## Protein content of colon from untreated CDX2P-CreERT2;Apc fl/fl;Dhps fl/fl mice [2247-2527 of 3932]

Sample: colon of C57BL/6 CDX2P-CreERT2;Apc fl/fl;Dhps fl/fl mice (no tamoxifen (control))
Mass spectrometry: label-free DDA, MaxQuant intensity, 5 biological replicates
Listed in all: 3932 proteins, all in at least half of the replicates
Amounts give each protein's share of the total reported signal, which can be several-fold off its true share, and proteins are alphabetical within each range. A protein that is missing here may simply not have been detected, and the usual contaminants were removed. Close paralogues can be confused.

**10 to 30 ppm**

| Gene name | Protein name |
| --- | --- |
| Abr | Active breakpoint cluster region-related protein |
| Acox3 | Peroxisomal acyl-coenzyme A oxidase 3 |
| Agk | Acylglycerol kinase, mitochondrial |
| Ahcyl1 | S-adenosylhomocysteine hydrolase-like protein 1 |
| Akap12 | A-kinase anchor protein 12 |
| Akt1 | RAC-alpha serine/threonine-protein kinase |
| Aoc1 | Diamine oxidase [copper-containing] |
| Apoo | MICOS complex subunit Mic26 |
| Appl1 | DCC-interacting protein 13-alpha |
| Arhgef1 | Rho guanine nucleotide exchange factor 1 |
| Armc10 | Armadillo repeat-containing protein 10 |
| Aspscr1 | Tether containing UBX domain for GLUT4 |
| Atp6v0a1 | V-type proton ATPase 116 kDa subunit a 1 |
| Atp8b1 | Phospholipid-transporting ATPase IC |
| Atxn2l | Ataxin-2-like protein |
| B4galnt1 | Beta-1,4 N-acetylgalactosaminyltransferase 1 |
| Bag6 | Large proline-rich protein BAG6 |
| Baiap2l2 | BAR/IMD domain-containing adapter protein 2-like 2 |
| Bax | Apoptosis regulator BAX |
| Bcas1 | Breast carcinoma-amplified sequence 1 homolog |
| C1galt1c1 | C1GALT1-specific chaperone 1 |
| Cbx5 | Chromobox protein homolog 5 |
| Cd177 | CD177 antigen |
| Cd63 | CD63 antigen |
| Cdhr2 | Cadherin-related family member 2 |
| Cds1 | Phosphatidate cytidylyltransferase 1 |
| Cfb | Complement factor B |
| Cfdp1 | Craniofacial development protein 1 |
| Cherp | Calcium homeostasis endoplasmic reticulum protein |
| Chgb | Secretogranin-1 |
| Chil3 | Chitinase-like protein 3 |
| Chmp2b | Charged multivesicular body protein 2b |
| Chmp3 | Charged multivesicular body protein 3 |
| Chtop | Chromatin target of PRMT1 protein |
| Ckap5 | Cytoskeleton-associated protein 5 |
| Clasp1 | CLIP-associating protein 1 |
| Clcn2 | Chloride channel protein 2 |
| Clec10a | C-type lectin domain family 10 member A |
| Clip2 | CAP-Gly domain-containing linker protein 2 |
| Clmn | Calmin |
| Coasy | Bifunctional coenzyme A synthase |
| Cog1 | Conserved oligomeric Golgi complex subunit 1 |
| Colgalt1 | Procollagen galactosyltransferase 1 |
| Copg2 | Coatomer subunit gamma-2 |
| Cpsf3 | Cleavage and polyadenylation specificity factor subunit 3 |
| Creg1 | Protein CREG1 |
| Crkl | Crk-like protein |
| Ctse | Cathepsin E |
| Cul2 | Cullin-2 |
| Cul3 | Cullin-3 |
| Cul5 | Cullin-5 |
| Cxadr | Coxsackievirus and adenovirus receptor homolog |
| Dctn3 | Dynactin subunit 3 |
| Dctn4 | Dynactin subunit 4 |
| Dcun1d1 | DCN1-like protein 1 |
| Ddx31 | ATP-dependent DNA helicase DDX31 |
| Ddx42 | ATP-dependent RNA helicase DDX42 |
| Dguok | Deoxyguanosine kinase, mitochondrial |
| Dhrs7b | Dehydrogenase/reductase SDR family member 7B |
| Dnaja3 | DnaJ homolog subfamily A member 3, mitochondrial |
| Dnajc11 | DnaJ homolog subfamily C member 11 |
| Dnajc2 | DnaJ homolog subfamily C member 2 |
| Dock2 | Dedicator of cytokinesis protein 2 |
| Dut | Deoxyuridine 5'-triphosphate nucleotidohydrolase |
| Ebp | 3-beta-hydroxysteroid-Delta(8),Delta(7)-isomerase |
| Efl1 | Elongation factor-like GTPase 1 |
| Eif2b1 | Translation initiation factor eIF2B subunit alpha |
| Epn1 | Epsin-1 |
| Eps15l1 | Epidermal growth factor receptor substrate 15-like 1 |
| Erbin | Erbin |
| Esrp1 | Epithelial splicing regulatory protein 1 |
| Fabp3 | Fatty acid-binding protein, heart |
| Farp1 | FERM, ARHGEF and pleckstrin domain-containing protein 1 |
| Fcho2 | F-BAR domain only protein 2 |
| Fcsk | L-fucose kinase |
| Fkbp8 | Peptidyl-prolyl cis-trans isomerase FKBP8 |
| Fmr1 | Fragile X messenger ribonucleoprotein 1 |
| Fut2 | Galactoside alpha-(1,2)-fucosyltransferase 2 |
| Gak | Cyclin-G-associated kinase |
| Galnt3 | Polypeptide N-acetylgalactosaminyltransferase 3 |
| Gap43 | Neuromodulin |
| Gar1 | H/ACA ribonucleoprotein complex subunit 1 |
| Gbe1 | 1,4-alpha-glucan-branching enzyme |
| Gbp1 | Guanylate-binding protein 1 |
| Gbp6 | Guanylate-binding protein 6 |
| Gcat | 2-amino-3-ketobutyrate coenzyme A ligase, mitochondrial |
| Gcnt3 | Beta-1,3-galactosyl-O-glycosyl-glycoprotein beta-1,6-N-acetylglucosaminyltransferase 3 |
| Gfap | Glial fibrillary acidic protein |
| Gigyf2 | GRB10-interacting GYF protein 2 |
| Grk2 | Beta-adrenergic receptor kinase 1 |
| Gsdmc | Gasdermin-C |
| Gtpbp1 | GTP-binding protein 1 |
| Gyg1 | Glycogenin-1 |
| Gys1 | Glycogen [starch] synthase, muscle |
| H2-DMb1 | Class II histocompatibility antigen, M beta 1 chain |
| H2bc26/H2bu2/H2bc21 | Histone H2B type 3-B |
| Hdac2 | Histone deacetylase 2 |
| Hectd3 | E3 ubiquitin-protein ligase HECTD3 |
| Herc4 | Probable E3 ubiquitin-protein ligase HERC4 |
| Hip1r | Huntingtin-interacting protein 1-related protein |
| Hmbs | Porphobilinogen deaminase |
| Hmgn1 | Non-histone chromosomal protein HMG-14 |
| Iah1 | Isoamyl acetate-hydrolyzing esterase 1 homolog |
| Ido1 | Indoleamine 2,3-dioxygenase 1 |
| Ifitm3 | Interferon-induced transmembrane protein 3 |
| Ighg2b | Immunoglobulin heavy constant gamma 2B |
| Ints3 | Integrator complex subunit 3 |
| Ints7 | Integrator complex subunit 7 |
| Itm2b | Integral membrane protein 2B |
| Jpt2 | Jupiter microtubule associated homolog 2 |
| Kif23 | Kinesin-like protein KIF23 |
| Klc1 | Kinesin light chain 1 |
| Kpna2 | Importin subunit alpha-1 |
| Kpna6 | Importin subunit alpha-7 |
| Lactb2 | Endoribonuclease LACTB2 |
| Lama4 | Laminin subunit alpha-4 |
| Lama5 | Laminin subunit alpha-5 |
| Lamb2 | Laminin subunit beta-2 |
| Lamtor1 | Ragulator complex protein LAMTOR1 |
| Lamtor3 | Ragulator complex protein LAMTOR3 |
| Lcn2 | Neutrophil gelatinase-associated lipocalin |
| Lims2 | LIM and senescent cell antigen-like-containing domain protein 2 |
| Lnpep | Leucyl-cystinyl aminopeptidase |
| Lrriq1 | Leucine-rich repeat- and IQ domain-containing protein 1 |
| Lss | Lanosterol synthase |
| Lxn | Latexin |
| Macrod1 | ADP-ribose glycohydrolase MACROD1 |
| Magt1 | Dolichyl-diphosphooligosaccharide--protein glycosyltransferase subunit MAGT1 |
| Man1a1 | Mannosyl-oligosaccharide 1,2-alpha-mannosidase IA |
| Map2k3 | Dual specificity mitogen-activated protein kinase kinase 3 |
| Map7 | Ensconsin |
| Mcpt1 | Mast cell protease 1 |
| Mfsd10 | Major facilitator superfamily domain-containing protein 10 |
| Mindy1 | Ubiquitin carboxyl-terminal hydrolase MINDY-1 |
| Mix23 | Protein MIX23 |
| Mob4 | MOB-like protein phocein |
| Mprip | Myosin phosphatase Rho-interacting protein |
| Mptx1 | Mucosal pentraxin |
| Mrpl12 | Large ribosomal subunit protein bL12m |
| Mrpl15 | Large ribosomal subunit protein uL15m |
| Mrps25 | Small ribosomal subunit protein mS25 |
| Mrps31 | Small ribosomal subunit protein mS31 |
| Mrps34 | Small ribosomal subunit protein mS34 |
| Mrps9 | Small ribosomal subunit protein uS9m |
| Mt1 | Metallothionein-1 |
| Myo1e | Unconventional myosin-Ie |
| Naa25 | N-alpha-acetyltransferase 25, NatB auxiliary subunit |
| Naa50 | N-alpha-acetyltransferase 50 |
| Nat2 | Arylamine N-acetyltransferase 2 |
| Ndufb1 | NADH dehydrogenase [ubiquinone] 1 beta subcomplex subunit 1 |
| Ndufb8 | NADH dehydrogenase [ubiquinone] 1 beta subcomplex subunit 8, mitochondrial |
| Necap2 | Adaptin ear-binding coat-associated protein 2 |
| Nek7 | Serine/threonine-protein kinase Nek7 |
| Nfkb1 | Nuclear factor NF-kappa-B p105 subunit |
| Nfkb2 | Nuclear factor NF-kappa-B p100 subunit |
| Ngp | Neutrophilic granule protein |
| Nhsl3 | NHS-like protein 3 |
| Nlrp6 | NACHT, LRR and PYD domains-containing protein 6 |
| Nmral1 | NmrA-like family domain-containing protein 1 |
| Nolc1 | Nucleolar and coiled-body phosphoprotein 1 |
| Nop9 | Nucleolar protein 9 |
| Nos2 | Nitric oxide synthase, inducible |
| Nt5c2 | Cytosolic purine 5'-nucleotidase |
| Nudt14 | Uridine diphosphate glucose pyrophosphatase NUDT14 |
| Nup50 | Nuclear pore complex protein Nup50 |
| Nup98 | Nuclear pore complex protein Nup98-Nup96 |
| Ogt | UDP-N-acetylglucosamine--peptide N-acetylglucosaminyltransferase 110 kDa subunit |
| Pak1 | Serine/threonine-protein kinase PAK 1 |
| Paox | Peroxisomal N(1)-acetyl-spermine/spermidine oxidase |
| Parp14 | Protein mono-ADP-ribosyltransferase PARP14 |
| Pcnp | PEST proteolytic signal-containing nuclear protein |
| Pcyt1a | Choline-phosphate cytidylyltransferase A |
| Pdcd5 | Programmed cell death protein 5 |
| Pde5a | cGMP-specific 3',5'-cyclic phosphodiesterase |
| Pdzd11 | PDZ domain-containing protein 11 |
| Pfdn2 | Prefoldin subunit 2 |
| Pglyrp1 | Peptidoglycan recognition protein 1 |
| Phka1 | Phosphorylase b kinase regulatory subunit alpha, skeletal muscle isoform |
| Pigs | GPI-anchor transamidase component PIGS |
| Pigt | GPI-anchor transamidase component PIGT |
| Pip4k2c | Phosphatidylinositol 5-phosphate 4-kinase type-2 gamma |
| Pld4 | 5'-3' exonuclease PLD4 |
| Pmpcb | Mitochondrial-processing peptidase subunit beta |
| Pnpo | Pyridoxine-5'-phosphate oxidase |
| Pofut1 | GDP-fucose protein O-fucosyltransferase 1 |
| Ppcs | Phosphopantothenate--cysteine ligase |
| Ppic | Peptidyl-prolyl cis-trans isomerase C |
| Ppih | Peptidyl-prolyl cis-trans isomerase H |
| Ppox | Protoporphyrinogen oxidase |
| Ppp2r5a | Serine/threonine-protein phosphatase 2A 56 kDa regulatory subunit alpha isoform |
| Ppp2r5c | Serine/threonine-protein phosphatase 2A 56 kDa regulatory subunit gamma isoform |
| Ppp2r5e | Serine/threonine-protein phosphatase 2A 56 kDa regulatory subunit epsilon isoform |
| Preb | Guanine nucleotide-exchange factor SEC12 |
| Prkcb | Protein kinase C beta type |
| Prpf6 | Pre-mRNA-processing factor 6 |
| Prpsap2 | Phosphoribosyl pyrophosphate synthase-associated protein 2 |
| Psmd9 | 26S proteasome non-ATPase regulatory subunit 9 |
| Psmg1 | Proteasome assembly chaperone 1 |
| Ptcd3 | Small ribosomal subunit protein mS39 |
| Rab27b | Ras-related protein Rab-27B |
| Rac2 | Ras-related C3 botulinum toxin substrate 2 |
| Rad21 | Double-strand-break repair protein rad21 homolog |
| Ralgapb | Ral GTPase-activating protein subunit beta |
| Rcn3 | Reticulocalbin-3 |
| Rdh11 | Retinol dehydrogenase 11 |
| Rgs10 | Regulator of G-protein signaling 10 |
| Rhoc | Rho-related GTP-binding protein RhoC |
| Rhot2 | Mitochondrial Rho GTPase 2 |
| Rtn2 | Reticulon-2 |
| Rwdd1 | RWD domain-containing protein 1 |
| Saa1 | Serum amyloid A-1 protein |
| Satb2 | DNA-binding protein SATB2 |
| Sec24a | Protein transport protein Sec24A |
| Sel1l | Protein sel-1 homolog 1 |
| Serpinf2 | Alpha-2-antiplasmin |
| Setd3 | Actin-histidine N-methyltransferase |
| Sf3b4 | Splicing factor 3B subunit 4 |
| Sf3b6 | Splicing factor 3B subunit 6 |
| Sgcd | Delta-sarcoglycan |
| Sh3glb2 | Endophilin-B2 |
| Shtn1 | Shootin-1 |
| Skic8 | Superkiller complex protein 8 |
| Slc12a7 | Solute carrier family 12 member 7 |
| Slc2a1 | Solute carrier family 2, facilitated glucose transporter member 1 |
| Slc35c1 | GDP-fucose transporter 1 |
| Slc44a4 | Choline transporter-like protein 4 |
| Smad4 | Mothers against decapentaplegic homolog 4 |
| Smpd2 | Sphingomyelin phosphodiesterase 2 |
| Spint2 | Kunitz-type protease inhibitor 2 |
| Sptlc2 | Serine palmitoyltransferase 2 |
| Sra1 | Steroid receptor RNA activator 1 |
| Ssbp1 | Single-stranded DNA-binding protein, mitochondrial |
| St3gal6 | Type 2 lactosamine alpha-2,3-sialyltransferase |
| Stx4 | Syntaxin-4 |
| Stxbp2 | Syntaxin-binding protein 2 |
| Sun2 | SUN domain-containing protein 2 |
| Supt5h | Transcription elongation factor SPT5 |
| Surf6 | Surfeit locus protein 6 |
| Svil | Supervillin |
| Taco1 | Translational activator of cytochrome c oxidase 1 |
| Tcaf2 | TRPM8 channel-associated factor 2 |
| Tgoln1/Tgoln2 | Trans-Golgi network integral membrane protein 1 |
| Thada | tRNA (32-2'-O)-methyltransferase regulator THADA |
| Thoc2 | THO complex subunit 2 |
| Thumpd1 | THUMP domain-containing protein 1 |
| Tkfc | Triokinase/FMN cyclase |
| Tm9sf1 | Transmembrane 9 superfamily member 1 |
| Tma7 | Translation machinery-associated protein 7 |
| Tmem214 | Transmembrane protein 214 |
| Tmem30b | Cell cycle control protein 50B |
| Tmem45b | Transmembrane protein 45B |
| Tmlhe | Trimethyllysine dioxygenase, mitochondrial |
| Tmx2 | Thioredoxin-related transmembrane protein 2 |
| Tmx3 | Protein disulfide-isomerase TMX3 |
| Tnc | Tenascin |
| Tnpo2 | Transportin-2 |
| Tomm34 | Mitochondrial import receptor subunit TOM34 |
| Tor1b | Torsin-1B |
| Trnt1 | CCA tRNA nucleotidyltransferase 1, mitochondrial |
| Trpm4 | Transient receptor potential cation channel subfamily M member 4 |
| Tsnax | Translin-associated protein X |
| Ttc39a | Tetratricopeptide repeat protein 39A |
| Txn2 | Thioredoxin, mitochondrial |
| U2surp | U2 snRNP-associated SURP motif-containing protein |
| Ube2v2 | Ubiquitin-conjugating enzyme E2 variant 2 |
| Ufl1 | E3 UFM1-protein ligase 1 |
| Ugt2a3/Ugt2a1/Ugt2a2 | UDP-glucuronosyltransferase 2A3 |
| Umps | Uridine 5'-monophosphate synthase |
| Unc45a | Protein unc-45 homolog A |
| Urod | Uroporphyrinogen decarboxylase |
| Usp10 | Ubiquitin carboxyl-terminal hydrolase 10 |
| Usp15 | Ubiquitin carboxyl-terminal hydrolase 15 |
| Usp47 | Ubiquitin carboxyl-terminal hydrolase 47 |
| Vac14 | Protein VAC14 homolog |
| Vbp1 | Prefoldin subunit 3 |
| Vps26b | Vacuolar protein sorting-associated protein 26B |
| Vps35l | VPS35 endosomal protein-sorting factor-like |
| Wdr13 | WD repeat-containing protein 13 |
| Wdr5 | WD repeat-containing protein 5 |
| Xpo7 | Exportin-7 |
| Xrcc6 | X-ray repair cross-complementing protein 6 |